## Sus scrofa Transforming acidic coiled-coil-containing protein 1 isoform 10 (TACC1)

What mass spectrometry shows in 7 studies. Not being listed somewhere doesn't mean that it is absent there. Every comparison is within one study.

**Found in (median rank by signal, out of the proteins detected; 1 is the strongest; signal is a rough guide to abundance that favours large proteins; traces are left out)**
* caudate nucleus; #2300 of 5100 (1 study)
* endometrium; #2900 of 5100 (1 study)
* cerebral cortex; #2800 of 4600 (1 study)
* lung; #2900 of 4600 (1 study)
* pancreas; #3800 of 6900 (1 study)
* anterior pituitary cells; #3900 of 6400 (1 study)
* pancreatic ductal organoids; #4700 of 8300 (1 study)
* lung; #4100 of 6100 (1 study)